Mus musculus Gimd1, GTPase IMAP family member GIMD1

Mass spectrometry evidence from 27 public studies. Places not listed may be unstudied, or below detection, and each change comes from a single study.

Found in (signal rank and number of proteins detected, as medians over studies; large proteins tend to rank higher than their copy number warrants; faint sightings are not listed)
* jejunum — #2500 of 7600 (2 studies)
* iKras PDAC cells — #2100 of 5100 (1 study)
* AML12 cells — #2400 of 5800 (2 studies, 2200 to 2600)
* pancreatic cancer cells — #3100 of 7100 (1 study)
* small intestine epithelium — #3100 of 4900 (1 study)
* small intestine — #3700 of 6000 (2 studies, 2800 to 4500)
* liver — #3700 of 5800 (13 studies, middle half 3200 to 4200)
* intestine — #4400 of 7800 (2 studies, 3900 to 5000)
* Hepa 1-6 cells — #4800 of 7800 (1 study)

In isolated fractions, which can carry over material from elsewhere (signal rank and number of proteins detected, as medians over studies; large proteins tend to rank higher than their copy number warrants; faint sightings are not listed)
* liver, nuclear extract — #1900 of 6500 (1 study)

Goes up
* small intestinal organoids from VillinCreER T2 Cdk8 flox/flox Cdk19 knockout mice | 4-OHT-induced Cdk8 deletion (Cdk8/19 knockout) vs ethanol vehicle | 1.7-fold (n=3)
* liver of adult male CD2F1 mice | C26 tumour-bearing cachexia vs PBS control, both vehicle-treated | 1.6-fold (n=4)
* liver of mice | high-fat diet vs normal chow diet | 1.7-fold (n=8)

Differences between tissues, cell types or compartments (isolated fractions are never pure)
* Mus musculus nuclear extract | kidney vs liver, ZT4 | quantified only in Liver ZT4 (n=3)
* Mus musculus nuclear extract | kidney vs liver, ZT7 | quantified only in Liver ZT7 (n=3)
* Mus musculus nuclear extract | kidney vs liver, ZT10 | quantified only in Liver ZT10 (n=3)
* Mus musculus nuclear extract | lung vs liver, ZT7 | quantified only in Liver ZT7 (n=3)
* Mus musculus nuclear extract | lung vs liver, ZT10 | quantified only in Liver ZT10 (n=3)